**Psicose**

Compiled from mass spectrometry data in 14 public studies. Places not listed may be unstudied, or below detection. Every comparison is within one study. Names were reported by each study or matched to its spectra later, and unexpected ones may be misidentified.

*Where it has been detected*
brain (Danio rerio)	1 study
eye (Danio rerio)	1 study
fin (Danio rerio)	1 study
heart (Danio rerio)	1 study
intestine (Danio rerio)	1 study
liver (Danio rerio)	1 study
muscle (Danio rerio)	1 study
blood serum (Danio rerio)	1 study
larva (Duponchelia fovealis with Beauveria bassiana)	1 study
cultured cells (Escherichia coli)	1 study
jejunum lumen (Homo sapiens)	1 study
blood serum (Homo sapiens)	1 study
HOG cells (Homo sapiens)	1 study
urine (Homo sapiens)	1 study
HEK293 cells (Homo sapiens)	1 study
hippocampus (Mus musculus)	1 study
hypothalamus (Mus musculus)	1 study
medulla (Mus musculus)	1 study
midbrain (Mus musculus)	1 study
olfactory bulb (Mus musculus)	1 study
pons (Mus musculus)	1 study
thalamus (Mus musculus)	1 study
basal ganglia (Mus musculus)	1 study
heart ventricle (Mus musculus)	1 study
skeletal muscle (Mus musculus)	1 study
subcutaneous adipose tissue (Mus musculus)	1 study
liver (Mus musculus)	1 study
adult female worms (Schistosoma mansoni)	1 study
cultured cells (Streptococcus gordonii)	1 study
cultured cells (Streptococcus mutans)	1 study
cultured cells (Streptococcus oralis)	1 study

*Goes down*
serum of adult male mice; 24 h fasted vs fed, both saline-treated: 12-fold (n=4)
liver of adult male and female C57BL/6J mice; high-fat diet vs normal chow diet: 1.9-fold (n=39)